**NFYB – nuclear transcription factor Y subunit beta in Sus scrofa [ENSSSCP00000045579.1]**

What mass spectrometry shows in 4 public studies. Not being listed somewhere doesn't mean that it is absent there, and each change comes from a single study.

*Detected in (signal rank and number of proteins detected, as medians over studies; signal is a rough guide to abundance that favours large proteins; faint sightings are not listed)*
longissimus dorsi muscle; no. 2300 of 5100 (1 study)
pancreas; no. 2900 of 6900 (1 study)
peripheral blood mononuclear cells; no. 1900 of 2800 (1 study)
pancreatic ductal organoids; no. 4300 of 8300 (1 study)

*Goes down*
6 months vs 0 months old, large-body Lijiang pigs [longissimus dorsi muscle of large-body Lijiang pigs]: 3.5x (n=3)
6 months vs 0 months old, small-body Lijiang pigs [longissimus dorsi muscle of small-body Lijiang pigs]: 3.2x (n=3)